Protein content of single-cell-derived spheroids of the human colorectal cancer line SW480 [1-236 of 3073]

SW480 is a colorectal adenocarcinoma cell line established from a primary tumour. Single cells were sorted by FACS into low-adherence wells and grown into spheroids in serum-free RPMI with EGF, FGF and B27 supplement. Each spheroid was then lysed whole and its proteins measured by label-free data-independent mass spectrometry.

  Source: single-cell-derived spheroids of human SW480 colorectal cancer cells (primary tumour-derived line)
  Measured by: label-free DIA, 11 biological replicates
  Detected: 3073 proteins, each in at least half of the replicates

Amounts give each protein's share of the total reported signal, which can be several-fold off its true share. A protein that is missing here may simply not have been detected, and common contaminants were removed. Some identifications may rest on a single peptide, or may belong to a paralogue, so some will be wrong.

| gene | amount (%) | seen in |
| --- | --- | --- |
| H2BC4 | 4 | 11/11 |
| ACTG1 | 3 | 11/11 |
| KRT8 | 2.2 | 11/11 |
| H3-3A | 1.7 | 11/11 |
| KRT18 | 1.7 | 11/11 |
| H4C1 | 1.4 | 11/11 |
| DHX9 | 1.2 | 11/11 |
| S100A6 | 1.1 | 11/11 |
| YWHAE | 1.1 | 11/11 |
| TUBA1C | 1.1 | 11/11 |
| HSPA8 | 1 | 11/11 |
| KRT19 | 0.91 | 11/11 |
| HSP90AB1 | 0.87 | 11/11 |
| H2AC20/H2AC18 | 0.86 | 11/11 |
| TUBB | 0.85 | 11/11 |
| PFN1 | 0.83 | 11/11 |
| GAPDH | 0.81 | 11/11 |
| PTMA | 0.74 | 11/11 |
| HNRNPA2B1 | 0.72 | 11/11 |
| S100A4 | 0.69 | 11/11 |
| PKM | 0.67 | 11/11 |
| WDR1 | 0.67 | 11/11 |
| ENO1 | 0.66 | 11/11 |
| PRDX1 | 0.63 | 11/11 |
| RPLP1 | 0.56 | 11/11 |
| RPS27A | 0.56 | 11/11 |
| CFL1 | 0.55 | 11/11 |
| RPL31 | 0.5 | 11/11 |
| HSPE1 | 0.49 | 11/11 |
| PPIA | 0.48 | 11/11 |
| HSPD1 | 0.47 | 11/11 |
| EEF1A1/EEF1A1P5 | 0.43 | 11/11 |
| TXN | 0.43 | 11/11 |
| HSP90AA1 | 0.42 | 11/11 |
| PRDX2 | 0.42 | 11/11 |
| TPI1 | 0.42 | 11/11 |
| LDHA | 0.41 | 11/11 |
| CAPZB | 0.36 | 11/11 |
| ACTG2 | 0.34 | 11/11 |
| YWHAZ | 0.31 | 11/11 |
| HNRNPA1 | 0.3 | 11/11 |
| RBMX | 0.3 | 11/11 |
| TMSB4X | 0.3 | 11/11 |
| CALM1/CALM2/CALM3 | 0.29 | 11/11 |
| RPL37A | 0.29 | 11/11 |
| LDHB | 0.28 | 11/11 |
| FGD2 | 0.28 | 11/11 |
| NPM1 | 0.27 | 11/11 |
| RPL14 | 0.27 | 11/11 |
| MDH2 | 0.26 | 11/11 |
| NCL | 0.26 | 11/11 |
| TUBB4B | 0.25 | 11/11 |
| TAF15 | 0.25 | 11/11 |
| DDX5 | 0.25 | 11/11 |
| H2AX | 0.25 | 11/11 |
| HNRNPK | 0.25 | 11/11 |
| HSPA7 | 0.24 | 8/11 |
| ACTN4 | 0.22 | 11/11 |
| RAN | 0.22 | 11/11 |
| PGK1 | 0.22 | 11/11 |
| HNRNPH1 | 0.21 | 11/11 |
| PDIA3 | 0.21 | 11/11 |
| NME2 | 0.21 | 11/11 |
| TUBA4B | 0.21 | 11/11 |
| CLIC1 | 0.21 | 11/11 |
| RPLP2 | 0.21 | 11/11 |
| MSN | 0.2 | 11/11 |
| GSTP1 | 0.2 | 11/11 |
| VIM | 0.2 | 9/11 |
| PRDX3 | 0.2 | 11/11 |
| ANXA2 | 0.2 | 11/11 |
| ALDOA | 0.19 | 11/11 |
| EEF1B2 | 0.19 | 11/11 |
| ATP5F1B | 0.19 | 11/11 |
| EIF5A | 0.19 | 11/11 |
| NOP56 | 0.19 | 11/11 |
| LMNA | 0.19 | 11/11 |
| HNRNPC | 0.19 | 11/11 |
| HNRNPD | 0.18 | 11/11 |
| EEF2 | 0.18 | 11/11 |
| STMN1 | 0.18 | 11/11 |
| TUBB2B | 0.17 | 9/11 |
| SET | 0.17 | 11/11 |
| SLC25A5 | 0.17 | 11/11 |
| PPA1 | 0.17 | 11/11 |
| UBA1 | 0.17 | 11/11 |
| GCN1 | 0.17 | 11/11 |
| PGAM1 | 0.16 | 11/11 |
| CAT | 0.16 | 11/11 |
| NAP1L1 | 0.16 | 11/11 |
| ERH | 0.16 | 11/11 |
| YWHAB | 0.16 | 11/11 |
| EIF4A1 | 0.16 | 11/11 |
| CALR | 0.16 | 11/11 |
| CUTA | 0.16 | 11/11 |
| HSPA9 | 0.15 | 11/11 |
| CKB | 0.15 | 11/11 |
| AHCY | 0.15 | 11/11 |
| STRAP | 0.15 | 11/11 |
| RPL11 | 0.15 | 11/11 |
| RPS28 | 0.15 | 11/11 |
| YWHAQ | 0.15 | 11/11 |
| HOOK1 | 0.14 | 11/11 |
| RPL27A | 0.14 | 11/11 |
| SRSF6 | 0.14 | 11/11 |
| HNRNPDL | 0.14 | 11/11 |
| H2BC26 | 0.14 | 11/11 |
| HSPA5 | 0.14 | 11/11 |
| LCP1 | 0.14 | 11/11 |
| LGALS1 | 0.14 | 11/11 |
| C1QBP | 0.13 | 11/11 |
| FXR1 | 0.13 | 11/11 |
| NONO | 0.13 | 11/11 |
| PTMS | 0.13 | 11/11 |
| HYOU1 | 0.13 | 11/11 |
| HSP90B1 | 0.13 | 11/11 |
| RPS18 | 0.13 | 11/11 |
| HKDC1 | 0.13 | 7/11 |
| TPM4 | 0.13 | 11/11 |
| RPSA | 0.13 | 11/11 |
| RAB35 | 0.13 | 10/11 |
| LGALS3BP | 0.13 | 11/11 |
| SLC1A5 | 0.13 | 11/11 |
| LASP1 | 0.12 | 11/11 |
| PARK7 | 0.12 | 11/11 |
| ZFAND6 | 0.12 | 8/11 |
| RPL12 | 0.12 | 11/11 |
| PCNA | 0.12 | 11/11 |
| RAB1A | 0.12 | 11/11 |
| HNRNPU | 0.12 | 11/11 |
| PDAP1 | 0.12 | 11/11 |
| EEF1D | 0.12 | 11/11 |
| HNRNPF | 0.12 | 11/11 |
| PCBP2 | 0.12 | 11/11 |
| FH | 0.12 | 11/11 |
| NDUFS6 | 0.12 | 11/11 |
| BANF1 | 0.11 | 11/11 |
| ETFB | 0.11 | 11/11 |
| MYL6 | 0.11 | 11/11 |
| SYNCRIP | 0.11 | 11/11 |
| SRSF3 | 0.11 | 11/11 |
| PLS3 | 0.11 | 11/11 |
| RPL22 | 0.11 | 11/11 |
| FASN | 0.11 | 11/11 |
| MIF | 0.11 | 11/11 |
| HMGB1 | 0.11 | 11/11 |
| CYB5B | 0.11 | 11/11 |
| TUFM | 0.11 | 11/11 |
| GMPS | 0.11 | 11/11 |
| ARHGDIA | 0.11 | 11/11 |
| CAPZA1 | 0.11 | 11/11 |
| EEF1G | 0.11 | 11/11 |
| TRIM28 | 0.11 | 11/11 |
| ANP32A | 0.1 | 11/11 |
| NUP88 | 0.1 | 11/11 |
| MDH1 | 0.1 | 11/11 |
| KPNB1 | 0.1 | 11/11 |
| SOD1 | 0.1 | 11/11 |
| RPS9 | 0.1 | 11/11 |
| STIP1 | 0.1 | 11/11 |
| CANX | 0.1 | 11/11 |
| PCBD1 | 0.1 | 11/11 |
| XRCC5 | 0.1 | 11/11 |
| P4HB | 0.099 | 11/11 |
| RPS7 | 0.098 | 11/11 |
| EIF6 | 0.097 | 11/11 |
| TUBA4A | 0.097 | 11/11 |
| TALDO1 | 0.096 | 11/11 |
| CCT8 | 0.095 | 11/11 |
| PPP2CA | 0.095 | 11/11 |
| RPS12 | 0.095 | 11/11 |
| CCT3 | 0.094 | 11/11 |
| RAB11B | 0.093 | 11/11 |
| PRDX6 | 0.092 | 11/11 |
| PDIA4 | 0.092 | 11/11 |
| RPS19 | 0.092 | 11/11 |
| SUB1 | 0.092 | 11/11 |
| MT-CO2 | 0.091 | 11/11 |
| ATP5F1A | 0.091 | 11/11 |
| NQO1 | 0.09 | 9/11 |
| PEBP1 | 0.09 | 11/11 |
| DDX39B | 0.089 | 11/11 |
| KHSRP | 0.088 | 11/11 |
| SFPQ | 0.088 | 11/11 |
| MYOM1 | 0.087 | 11/11 |
| VIL1 | 0.086 | 11/11 |
| NACA | 0.086 | 11/11 |
| PGD | 0.085 | 11/11 |
| PTBP1 | 0.085 | 11/11 |
| UBE2N | 0.085 | 11/11 |
| SRSF2 | 0.084 | 11/11 |
| CTNNB1 | 0.084 | 11/11 |
| FKBP1A | 0.083 | 11/11 |
| MATR3 | 0.083 | 11/11 |
| HNRNPM | 0.083 | 11/11 |
| CKAP5 | 0.082 | 11/11 |
| TAGLN2 | 0.082 | 11/11 |
| CSNK2A1 | 0.081 | 11/11 |
| MRPS7 | 0.081 | 10/11 |
| S100A11 | 0.081 | 11/11 |
| SNRPF | 0.081 | 11/11 |
| YWHAG | 0.08 | 11/11 |
| PTGES3 | 0.08 | 11/11 |
| CLTC | 0.08 | 11/11 |
| HSP90AB2P | 0.079 | 11/11 |
| TKT | 0.079 | 11/11 |
| DPYSL2 | 0.078 | 11/11 |
| ALDH2 | 0.078 | 11/11 |
| ARF1 | 0.077 | 11/11 |
| H1-2 | 0.076 | 11/11 |
| NNT | 0.076 | 11/11 |
| IRF2BPL | 0.076 | 11/11 |
| IPO5 | 0.075 | 11/11 |
| EWSR1 | 0.075 | 11/11 |
| RPS3 | 0.075 | 11/11 |
| PAICS | 0.075 | 11/11 |
| KATNAL2 | 0.075 | 10/11 |
| LGALS3 | 0.074 | 11/11 |
| GDI2 | 0.074 | 11/11 |
| PRDX5 | 0.074 | 11/11 |
| PA2G4 | 0.074 | 11/11 |
| SSBP1 | 0.074 | 11/11 |
| GSTO1 | 0.073 | 11/11 |
| TXNDC17 | 0.072 | 11/11 |
| PRKCSH | 0.072 | 11/11 |
| RPL38 | 0.072 | 11/11 |
| RPS20 | 0.072 | 11/11 |
| RPS14 | 0.072 | 11/11 |
| CCT2 | 0.072 | 11/11 |
| ADSS2 | 0.071 | 11/11 |
| ST13 | 0.07 | 11/11 |
| CACYBP | 0.07 | 11/11 |
| NASP | 0.07 | 11/11 |
| RBBP7 | 0.07 | 11/11 |
| RPL9 | 0.07 | 11/11 |
| H1-5 | 0.069 | 11/11 |

Histones, cytoplasmic actin and the simple-epithelium keratins 8, 18 and 19 lead the list, as expected for a carcinoma line of intestinal origin. Glycolytic enzymes such as GAPDH, alpha-enolase, pyruvate kinase PKM and lactate dehydrogenase A also rank high. Each sample is a single small spheroid grown from one cell, so individual spheroids may differ from bulk cultures of the line.